== SLC19A3, Thiamine transporter 2, Homo sapiens [Q9BZV2] ==

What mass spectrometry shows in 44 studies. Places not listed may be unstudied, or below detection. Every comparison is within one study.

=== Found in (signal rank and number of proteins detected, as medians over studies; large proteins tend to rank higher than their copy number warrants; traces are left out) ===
hepatocyte-like cells	no. 490 of 3300 (1 study)
induced hepatocytes	no. 1100 of 5900 (1 study)
visceral adipose tissue	no. 970 of 2500 (1 study)
breast	no. 1000 of 2600 (1 study)
Huh-7 Lunet cells	no. 1400 of 2700 (1 study)
Caco-2 cells	no. 2100 of 5200 (3 studies, 1700 to 3200)
hepatocyte spheroids	no. 1700 of 3700 (1 study)
hepatocytes	no. 2000 of 4600 (4 studies, 1900 to 2800)
primary hepatocytes	no. 2200 of 5400 (2 studies)
subcutaneous adipose tissue	no. 2400 of 4800 (2 studies, 990 to 3800)
liver	no. 2600 of 4900 (9 studies, middle half 2200 to 3200)
Caco-2 cells (Homo sapiens with Severe acute respiratory syndrome coronavirus 2)	no. 3300 of 7400 (1 study)
BeWo b30 cells	no. 2500 of 4000 (1 study)
thoracic aorta	no. 3400 of 6800 (1 study)
jejunal enteroids	no. 3500 of 6700 (1 study)
trophoblast stem cells	no. 2800 of 4400 (1 study)
Calu-3 cells	no. 3800 of 7400 (2 studies, 2900 to 4700)
Huh7 cells (Homo sapiens with Severe acute respiratory syndrome coronavirus 2)	no. 3800 of 7600 (1 study)
pancreatic duct-like organoids	no. 2900 of 4200 (1 study)
Huh7 cells	no. 4000 of 7900 (6 studies, 2700 to 5700)
Calu-3 cells (Homo sapiens with Severe acute respiratory syndrome coronavirus 2)	no. 4000 of 7500 (2 studies, 3400 to 4700)
Huh7 cells (Homo sapiens with SARS coronavirus)	no. 3800 of 6500 (1 study)

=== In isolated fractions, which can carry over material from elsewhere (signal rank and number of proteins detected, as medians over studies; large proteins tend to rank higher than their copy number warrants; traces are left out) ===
virions (Zaire ebolavirus with Homo sapiens)	no. 480 of 3300 (1 study)
amniotic fluid, extracellular vesicles	no. 590 of 4100 (2 studies, 570 to 600)
Caco-2 cells, membranes	no. 680 of 2600 (1 study)

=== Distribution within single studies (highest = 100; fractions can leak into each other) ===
HCC1569 cells 100, BT-549 cells 63, HCC1937 cells 54, SK-BR-3 cells 42, down to MCF7 cells 10
hepatocytes 100
Caco-2 cells membranes 100, PNT2 cells membranes 12
adipocytes 100, white adipose tissue 57, stromal vascular fraction 12
Huh7 cells 100, PLC/PRF/5 cells 24, Hep3B cells 19, HuH-1 cells 10, down to PH5CH hepatocytes 3

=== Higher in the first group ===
HNF4A SUMO consensus motif mutant (K365R, D367A) vs wild type, at day 9, in hepatic progenitor cells (day 9 of differentiation) derived from human embryonic stem cells: 2.4-fold (n=4)
induced hepatocytes vs iPSCs, both control, in induced hepatocytes differentiated from human iPSCs in culture vs human induced pluripotent stem cells: quantified only in iHep control (n=5)
hepatocellular carcinoma vs intrahepatic cholangiocarcinoma on normal liver, in fresh-frozen tumour tissue from patients with liver or bile duct cancers: 71-fold (n=6)
rosiglitazone vs DMSO (4 days), in in vitro differentiated human SGBS adipocytes: 2.1-fold (n=4)
rosiglitazone vs DMSO (8 days), in in vitro differentiated human SGBS adipocytes: 2.4-fold (n=3)

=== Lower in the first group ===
term vs second trimester gestation, in extracellular vesicles isolated from human amniotic fluid: 2.8-fold (n=6)
SARS-CoV-2 infection (24 h) vs mock, in human Calu-3 cells: 1.3-fold (n=3)
HNF4A DNA-binding domain deletion vs wild type, at day 16, in immature hepatocytes (day 16 of differentiation) derived from human embryonic stem cells: 13-fold (n=4)
day 3 of neuronal differentiation vs undifferentiated iPSCs, in human KOLF2.1J iPSCs differentiated into neurons in culture: quantified only in day 0 (n=5)
hepatocellular carcinoma tumor vs adjacent non-tumor tissue, in liver tissue from patients with hepatocellular carcinoma: 4.9-fold (n=124)

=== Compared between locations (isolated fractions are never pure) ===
primary adipocytes vs stromal vascular fraction, in Homo sapiens: 6.8-fold higher (n=7)
isolated cerebral vessels vs bulk cortical tissue, in cortical brain tissue of healthy adult humans: 7-fold higher (n=4)
hepatic stellate cells vs hepatocytes, in Homo sapiens: quantified only in Hepatocytes (n=3)
liver sinusoidal endothelial cells vs hepatocytes, in Homo sapiens: quantified only in Hepatocytes (n=3)
whole adipose tissue vs stromal vascular fraction, in Homo sapiens: 3.8-fold higher (n=7)

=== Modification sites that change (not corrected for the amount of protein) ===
S212 phosphorylation (Q9BZV2): cisplatin for 24 h vs untreated, V5-CT45 cells, in human OVCAR5 ovarian cancer cells: quantified only in CT45 cisplatin 24h (n=4)